# LASP1, LIM and SH3 domain protein 1, Gallus gallus [D2Z1L9]

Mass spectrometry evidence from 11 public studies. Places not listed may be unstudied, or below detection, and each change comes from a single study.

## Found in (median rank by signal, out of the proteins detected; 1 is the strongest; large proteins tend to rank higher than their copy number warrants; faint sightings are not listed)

* chondrogenic micromass culture; #240 of 5900 (1 study)
* bursa of Fabricius (Gallus gallus with Reticuloendotheliosis virus); #320 of 5600 (1 study)
* brain; #550 of 6300 (1 study)
* embryonic fibroblasts; #350 of 2300 (1 study)
* liver; #770 of 3300 (2 studies, 760 to 780)
* midbrain; #1100 of 5800 (1 study)
* DT40 cells; #1600 of 5100 (2 studies, 390 to 2800)

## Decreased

* day 15 vs day 1 of chondrogenic culture [chondrogenic micromass cultures from chicken embryonic limb bud chondroprogenitor cells]: 1.5x (n=3)
* day 6 vs day 1 of chondrogenic culture [chondrogenic micromass cultures from chicken embryonic limb bud chondroprogenitor cells]: 2x (n=3)

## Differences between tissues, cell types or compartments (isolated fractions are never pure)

* migrasomes (trypsin) vs cell body [Gallus gallus embryo cells]: 1.4x lower (n=2)

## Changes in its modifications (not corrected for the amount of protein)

* S146 phosphorylation (D2Z1L9): 4 h incubation at 37.8 °C vs diapause [chicken embryos (blastoderm)]: 1.5x lower (n=3)